**Drosophila melanogaster Double-stranded RNA-specific editase Adar (Adar)**

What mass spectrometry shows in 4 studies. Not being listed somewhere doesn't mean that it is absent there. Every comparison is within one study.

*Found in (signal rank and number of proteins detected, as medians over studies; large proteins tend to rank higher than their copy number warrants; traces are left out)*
prepupa | rank 2200 of 6900 (1 study)
head | rank 3500 of 5800 (2 studies, 3200 to 3700)

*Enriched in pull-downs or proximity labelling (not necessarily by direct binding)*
poly(I:C) vs poly(C) [nucleic acid affinity pull-downs from lysates of Drosophila melanogaster S2 cells]: 590-fold (n=4)
poly(A:U) vs poly(U) [nucleic acid affinity pull-downs from lysates of Drosophila melanogaster S2 cells]: 13-fold (n=3)